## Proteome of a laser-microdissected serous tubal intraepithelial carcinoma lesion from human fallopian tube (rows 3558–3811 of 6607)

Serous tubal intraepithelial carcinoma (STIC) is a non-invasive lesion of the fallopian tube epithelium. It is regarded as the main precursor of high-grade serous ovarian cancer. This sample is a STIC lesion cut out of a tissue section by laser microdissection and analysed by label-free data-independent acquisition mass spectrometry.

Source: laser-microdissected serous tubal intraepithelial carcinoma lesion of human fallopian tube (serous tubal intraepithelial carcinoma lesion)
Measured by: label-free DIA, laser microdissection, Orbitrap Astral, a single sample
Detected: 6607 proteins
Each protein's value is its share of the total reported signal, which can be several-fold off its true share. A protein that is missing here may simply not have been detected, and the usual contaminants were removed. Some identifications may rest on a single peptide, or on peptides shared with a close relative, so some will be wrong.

gene,protein id,description,amount (ppm)
ZNHIT2,Q9UHR6,Zinc finger HIT domain-containing protein 2,34
ARID2,Q68CP9,AT-rich interactive domain-containing protein 2,34
LRSAM1,Q6UWE0,E3 ubiquitin-protein ligase LRSAM1,34
EXOC6,Q8TAG9,Exocyst complex component 6,34
BRD8,Q9H0E9,Bromodomain-containing protein 8,34
ARAP1,Q96P48,"Arf-GAP with Rho-GAP domain, ANK repeat and PH domain-containing protein 1",33
ACSS2,Q9NR19,"Acetyl-coenzyme A synthetase, cytoplasmic",33
INTS4,Q96HW7,Integrator complex subunit 4,33
DICER1,Q9UPY3,Endoribonuclease Dicer,33
HDAC4,P56524,Histone deacetylase 4,33
DTNBP1,Q96EV8,Dysbindin,33
TMEM230,Q96A57,Transmembrane protein 230,33
TBXAS1,P24557,Thromboxane-A synthase,33
POLR2E,P19388,"DNA-directed RNA polymerases I, II, and III subunit RPABC1",33
PDE6D,O43924,"Retinal rod rhodopsin-sensitive cGMP 3',5'-cyclic phosphodiesterase subunit delta",33
SIPA1,Q96FS4,Signal-induced proliferation-associated protein 1,33
PDK1,Q15118,"[Pyruvate dehydrogenase (acetyl-transferring)] kinase isozyme 1, mitochondrial",33
FKRP,Q9H9S5,Ribitol 5-phosphate transferase FKRP,33
IFT74,Q96LB3,Intraflagellar transport protein 74 homolog,33
UBP1,Q9NZI7,Upstream-binding protein 1,33
PLA2G4A,P47712,Cytosolic phospholipase A2,33
YME1L1,Q96TA2,ATP-dependent zinc metalloprotease YME1L1,33
ATXN1L,P0C7T5,Ataxin-1-like,33
PPP6R3,Q5H9R7,Serine/threonine-protein phosphatase 6 regulatory subunit 3,33
MRPS15,P82914,Small ribosomal subunit protein uS15m,33
WDR82,Q6UXN9,WD repeat-containing protein 82,33
UFSP2,Q9NUQ7,Ufm1-specific protease 2,33
ATXN2L,Q8WWM7,Ataxin-2-like protein,33
MLYCD,O95822,"Malonyl-CoA decarboxylase, mitochondrial",33
RPS6KB2,Q9UBS0,Ribosomal protein S6 kinase beta-2,33
VIPAS39,Q9H9C1,Spermatogenesis-defective protein 39 homolog,33
KEAP1,Q14145,Kelch-like ECH-associated protein 1,33
MTHFS,P49914,5-formyltetrahydrofolate cyclo-ligase,33
RANBP10,Q6VN20,Ran-binding protein 10,33
COL14A1,Q05707,Collagen alpha-1(XIV) chain,33
INTS3,Q68E01,Integrator complex subunit 3,33
EIF4B,P23588,Eukaryotic translation initiation factor 4B,33
FN3K,Q9H479,Fructosamine-3-kinase,33
EPS8,Q12929,Epidermal growth factor receptor kinase substrate 8,33
ARHGAP12,Q8IWW6,Rho GTPase-activating protein 12,33
TBL1X,O60907,F-box-like/WD repeat-containing protein TBL1X,33
C8orf82,Q6P1X6,UPF0598 protein C8orf82,33
SRGAP2,O75044,SLIT-ROBO Rho GTPase-activating protein 2,33
UBAP1,Q9NZ09,Ubiquitin-associated protein 1,33
KLF5,Q13887,Krueppel-like factor 5,33
BTAF1,O14981,TATA-binding protein-associated factor 172,33
TLE5,Q08117,TLE family member 5,33
BAD,Q92934,Bcl2-associated agonist of cell death,33
KPNA2,P52292,Importin subunit alpha-1,33
SPAG6,O75602,Sperm-associated antigen 6,33
SPG7,Q9UQ90,Mitochondrial inner membrane m-AAA protease component paraplegin,33
ZG16B,Q96DA0,Pancreatic adenocarcinoma up-regulated factor,33
NSUN5,Q96P11,28S rRNA (cytosine-C(5))-methyltransferase,33
MX2,P20592,Interferon-induced GTP-binding protein Mx2,33
SRA1,Q9HD15,Steroid receptor RNA activator 1,33
BRK1,Q8WUW1,Protein BRICK1,33
AMFR,Q9UKV5,E3 ubiquitin-protein ligase AMFR,33
ATP2C1,P98194,Calcium-transporting ATPase type 2C member 1,33
ILVBL,A1L0T0,2-hydroxyacyl-CoA lyase 2,33
HTT,P42858,Huntingtin,33
STAM2,O75886,Signal transducing adapter molecule 2,33
RAB22A,Q9UL26,Ras-related protein Rab-22A,33
DPY19L1,Q2PZI1,Protein C-mannosyl-transferase DPY19L1,33
PFKFB2,O60825,"6-phosphofructo-2-kinase/fructose-2,6-bisphosphatase 2",33
MYO5B,Q9ULV0,Unconventional myosin-Vb,33
AHR,P35869,Aryl hydrocarbon receptor,33
PITPNA,Q00169,Phosphatidylinositol transfer protein alpha isoform,32
PUDP,Q08623,Pseudouridine-5'-phosphatase,32
POLR1B,Q9H9Y6,DNA-directed RNA polymerase I subunit RPA2,32
RAI14,Q9P0K7,Ankycorbin,32
OSGEPL1,Q9H4B0,"tRNA N6-adenosine threonylcarbamoyltransferase, mitochondrial",32
PLEKHA1,Q9HB21,Pleckstrin homology domain-containing family A member 1,32
TTC5,Q8N0Z6,Tetratricopeptide repeat protein 5,32
BIN1,O00499,Myc box-dependent-interacting protein 1,32
TAGLN,Q01995,Transgelin,32
MYO9B,Q13459,Unconventional myosin-IXb,32
CASP7,P55210,Caspase-7,32
UBE2H,P62256,Ubiquitin-conjugating enzyme E2 H,32
SLC25A33,Q9BSK2,Solute carrier family 25 member 33,32
PDLIM7,Q9NR12,PDZ and LIM domain protein 7,32
FRG1,Q14331,Protein FRG1,32
MPP7,Q5T2T1,MAGUK p55 subfamily member 7,32
SCLY,Q96I15,Selenocysteine lyase,32
VPS11,Q9H270,Vacuolar protein sorting-associated protein 11 homolog,32
NRDE2,Q9H7Z3,Nuclear exosome regulator NRDE2,32
TMED7,Q9Y3B3,Transmembrane emp24 domain-containing protein 7,32
GRAMD1C,Q8IYS0,Protein Aster-C,32
EIF2B1,Q14232,Translation initiation factor eIF2B subunit alpha,32
CMSS1,Q9BQ75,Protein CMSS1,32
WDR74,Q6RFH5,WD repeat-containing protein 74,32
GIPC2,Q8TF65,PDZ domain-containing protein GIPC2,32
MPO,P05164,Myeloperoxidase,32
EXD2,Q9NVH0,Exonuclease 3'-5' domain-containing protein 2,32
DIS3L2,Q8IYB7,DIS3-like exonuclease 2,32
IRAK4,Q9NWZ3,Interleukin-1 receptor-associated kinase 4,32
RETREG3,Q86VR2,Reticulophagy regulator 3,32
PAM16,Q9Y3D7,Mitochondrial import inner membrane translocase subunit TIM16,32
HLTF,Q14527,Helicase-like transcription factor,32
JCAD,Q9P266,Junctional cadherin 5-associated protein,32
DNAH6,Q9C0G6,Dynein axonemal heavy chain 6,32
MIPEP,Q99797,Mitochondrial intermediate peptidase,32
MRPS10,P82664,Small ribosomal subunit protein uS10m,32
NR2C2,P49116,Nuclear receptor subfamily 2 group C member 2,32
SMPDL3B,Q92485,Acid sphingomyelinase-like phosphodiesterase 3b,32
WASHC4,Q2M389,WASH complex subunit 4,32
PFDN5,Q99471,Prefoldin subunit 5,32
RNPC3,Q96LT9,RNA-binding region-containing protein 3,32
LAMA5,O15230,Laminin subunit alpha-5,32
HMBOX1,Q6NT76,Homeobox-containing protein 1,32
BRMS1L,Q5PSV4,Breast cancer metastasis-suppressor 1-like protein,32
RNGTT,O60942,mRNA-capping enzyme,32
DDX52,Q9Y2R4,Probable ATP-dependent RNA helicase DDX52,32
CTSL,P07711,Procathepsin L,32
MPRIP,Q6WCQ1,Myosin phosphatase Rho-interacting protein,32
MAP2K2,P36507,Dual specificity mitogen-activated protein kinase kinase 2,32
ABCC1,P33527,Multidrug resistance-associated protein 1,32
NAPG,Q99747,Gamma-soluble NSF attachment protein,32
CAPN7,Q9Y6W3,Calpain-7,32
OAS2,P29728,2'-5'-oligoadenylate synthase 2,32
TANC1,Q9C0D5,Protein TANC1,32
ZDHHC13,Q8IUH4,Palmitoyltransferase ZDHHC13,32
JAK1,P23458,Tyrosine-protein kinase JAK1,32
SAAL1,Q96ER3,Protein SAAL1,32
FKBP11,Q9NYL4,Peptidyl-prolyl cis-trans isomerase FKBP11,32
AKAP8,O43823,A-kinase anchor protein 8,32
SCAMP2,O15127,Secretory carrier-associated membrane protein 2,32
KLC4,Q9NSK0,Kinesin light chain 4,32
CIAPIN1,Q6FI81,Anamorsin,31
PC,P11498,"Pyruvate carboxylase, mitochondrial",31
C4BPA,P04003,C4b-binding protein alpha chain,31
TEX44,Q53QW1,Testis-expressed protein 44,31
NUP42,O15504,Nucleoporin NUP42,31
PCNT,O95613,Pericentrin,31
MRPL28,Q13084,Large ribosomal subunit protein bL28m,31
CBLB,Q13191,E3 ubiquitin-protein ligase CBL-B,31
TSC22D1,Q15714,TSC22 domain family protein 1,31
RP2,O75695,Protein XRP2,31
SMARCD1,Q96GM5,SWI/SNF-related matrix-associated actin-dependent regulator of chromatin subfamily D member 1,31
UBQLN4,Q9NRR5,Ubiquilin-4,31
HGS,O14964,Hepatocyte growth factor-regulated tyrosine kinase substrate,31
LMAN2L,Q9H0V9,VIP36-like protein,31
VKORC1L1,Q8N0U8,Vitamin K epoxide reductase complex subunit 1-like protein 1,31
UROD,P06132,Uroporphyrinogen decarboxylase,31
PTRH2,Q9Y3E5,"Peptidyl-tRNA hydrolase 2, mitochondrial",31
PCDH1,Q08174,Protocadherin-1,31
HSD17B11,Q8NBQ5,Estradiol 17-beta-dehydrogenase 11,31
IPO11,Q9UI26,Importin-11,31
SPAG17,Q6Q759,Sperm-associated antigen 17,31
OXSM,Q9NWU1,"3-oxoacyl-[acyl-carrier-protein] synthase, mitochondrial",31
ADRM1,Q16186,Proteasomal ubiquitin receptor ADRM1,31
BST2,Q10589,Bone marrow stromal antigen 2,31
NCBP2,P52298,Nuclear cap-binding protein subunit 2,31
RNF14,Q9UBS8,E3 ubiquitin-protein ligase RNF14,31
HLA-F,P30511,"HLA class I histocompatibility antigen, alpha chain F",31
TRADD,Q15628,Tumor necrosis factor receptor type 1-associated DEATH domain protein,31
LGALS8,O00214,Galectin-8,31
PRR36,Q9H6K5,Proline-rich protein 36,31
IGF1R,P08069,Insulin-like growth factor 1 receptor,31
ZFP36,P26651,mRNA decay activator protein ZFP36,31
HDAC7,Q8WUI4,Histone deacetylase 7,31
EXOSC8,Q96B26,Exosome complex component RRP43,31
Q6ZSR9,Q6ZSR9,Uncharacterized protein FLJ45252,31
VGLL4,Q14135,Transcription cofactor vestigial-like protein 4,31
PTPRG,P23470,Receptor-type tyrosine-protein phosphatase gamma,31
FGD4,Q96M96,"FYVE, RhoGEF and PH domain-containing protein 4",31
EARS2,Q5JPH6,"Nondiscriminating glutamyl-tRNA synthetase EARS2, mitochondrial",31
EIF2AK4,Q9P2K8,eIF-2-alpha kinase GCN2,31
SETD3,Q86TU7,Actin-histidine N-methyltransferase,31
WIPF1,O43516,WAS/WASL-interacting protein family member 1,31
SETMAR,Q53H47,Histone-lysine N-methyltransferase SETMAR,31
TUSC3,Q13454,Dolichyl-diphosphooligosaccharide--protein glycosyltransferase subunit TUSC3,31
TUBGCP2,Q9BSJ2,Gamma-tubulin complex component 2,31
FAM3C,Q92520,Protein FAM3C,31
DNAJB2,P25686,DnaJ homolog subfamily B member 2,31
LMF2,Q9BU23,Lipase maturation factor 2,31
RPL36AL,Q969Q0,Ribosomal protein eL42-like,31
CBX4,O00257,E3 SUMO-protein ligase CBX4,31
CENPB,P07199,Major centromere autoantigen B,31
NEU1,Q99519,Sialidase-1,31
RARS2,Q5T160,"Probable arginine--tRNA ligase, mitochondrial",31
GGACT,Q9BVM4,Gamma-glutamylaminecyclotransferase,31
PLOD1,Q02809,"Procollagen-lysine,2-oxoglutarate 5-dioxygenase 1",31
GRPEL1,Q9HAV7,"GrpE protein homolog 1, mitochondrial",31
TAF3,Q5VWG9,Transcription initiation factor TFIID subunit 3,31
PLG,P00747,Plasminogen,31
NUMBL,Q9Y6R0,Numb-like protein,31
MPHOSPH10,O00566,U3 small nucleolar ribonucleoprotein protein MPP10,31
GNAI3,P08754,Guanine nucleotide-binding protein G(i) subunit alpha-3,31
RHBDD1,Q8TEB9,Rhomboid-related protein 4,31
SOD3,P08294,Extracellular superoxide dismutase [Cu-Zn],31
LZTS2,Q9BRK4,Leucine zipper putative tumor suppressor 2,31
RRAGC,Q9HB90,Ras-related GTP-binding protein C,31
NUMB,P49757,Protein numb homolog,31
SMC4,Q9NTJ3,Structural maintenance of chromosomes protein 4,31
SERPINB9,P50453,Serpin B9,31
RALBP1,Q15311,RalA-binding protein 1,31
SORBS2,O94875,Sorbin and SH3 domain-containing protein 2,31
TMEM97,Q5BJF2,Sigma intracellular receptor 2,31
BPGM,P07738,Bisphosphoglycerate mutase,31
PTPN3,P26045,Tyrosine-protein phosphatase non-receptor type 3,31
IDI1,Q13907,Isopentenyl-diphosphate Delta-isomerase 1,31
TERF2,Q15554,Telomeric repeat-binding factor 2,31
NUDT8,Q8WV74,Mitochondrial coenzyme A diphosphatase NUDT8,31
RAP1GDS1,P52306,Rap1 GTPase-GDP dissociation stimulator 1,30
NVL,O15381,Nuclear valosin-containing protein-like,30
TRIM26,Q12899,Tripartite motif-containing protein 26,30
APOL2,Q9BQE5,Apolipoprotein L2,30
SRXN1,Q9BYN0,Sulfiredoxin-1,30
CTR9,Q6PD62,RNA polymerase-associated protein CTR9 homolog,30
CUX1,P39880,Homeobox protein cut-like 1,30
PGAP2,Q9UHJ9,Acyltransferase PGAP2,30
IFRD2,Q12894,Interferon-related developmental regulator 2,30
LEO1,Q8WVC0,RNA polymerase-associated protein LEO1,30
TRIO,O75962,Triple functional domain protein,30
DRAP1,Q14919,Dr1-associated corepressor,30
ACAD11,Q709F0,Acyl-CoA dehydrogenase family member 11,30
DHX38,Q92620,Pre-mRNA-splicing factor ATP-dependent RNA helicase PRP16,30
S100A4,P26447,Protein S100-A4,30
DAPL1,A0PJW8,Death-associated protein-like 1,30
TBX2,Q13207,T-box transcription factor TBX2,30
SRCAP,Q6ZRS2,Helicase SRCAP,30
ARHGEF18,Q6ZSZ5,Rho guanine nucleotide exchange factor 18,30
VPS16,Q9H269,Vacuolar protein sorting-associated protein 16 homolog,30
NAT2,P11245,Arylamine N-acetyltransferase 2,30
HMGN2/HMGN3,P05204,Non-histone chromosomal protein HMG-17,30
LYN,P07948,Tyrosine-protein kinase Lyn,30
CHD8,Q9HCK8,Chromodomain-helicase-DNA-binding protein 8,30
SRFBP1,Q8NEF9,Serum response factor-binding protein 1,30
TMEM132C,Q8N3T6,Transmembrane protein 132C,30
PPP2R3C,Q969Q6,Serine/threonine-protein phosphatase 2A regulatory subunit B'' subunit gamma,30
ARHGEF16,Q5VV41,Rho guanine nucleotide exchange factor 16,30
HSPA4L,O95757,Heat shock 70 kDa protein 4L,30
TSEN34,Q9BSV6,tRNA-splicing endonuclease subunit Sen34,30
MRPS26,Q9BYN8,Small ribosomal subunit protein mS26,30
PRKCI,P41743,Protein kinase C iota type,30
MAFF,Q9ULX9,Transcription factor MafF,30
FAM161A,Q3B820,Protein FAM161A,30
BRD9,Q9H8M2,Bromodomain-containing protein 9,30
PIR,O00625,Pirin,30
LMBR1,Q8WVP7,Limb region 1 protein homolog,30
UTP6,Q9NYH9,U3 small nucleolar RNA-associated protein 6 homolog,30
NAGA,P17050,Alpha-N-acetylgalactosaminidase,30
C17orf75,Q9HAS0,Protein Njmu-R1,30
HP,P00738,Haptoglobin,30
FAM210A,Q96ND0,Protein FAM210A,30
BUD23,O43709,18S rRNA (guanine-N(7))-methyltransferase,30
LPCAT2,Q7L5N7,Lysophosphatidylcholine acyltransferase 2,30
POLR2H,P52434,"DNA-directed RNA polymerases I, II, and III subunit RPABC3",30
FAM171A2,A8MVW0,Protein FAM171A2,30
FERRY3,Q9NQ89,Ferry endosomal RAB5 effector complex subunit 3,30
ACOT8,O14734,Acyl-coenzyme A thioesterase 8,30
XRCC4,Q13426,DNA repair protein XRCC4,30
SMG1,Q96Q15,Serine/threonine-protein kinase SMG1,30
TJP3,O95049,Tight junction protein ZO-3,30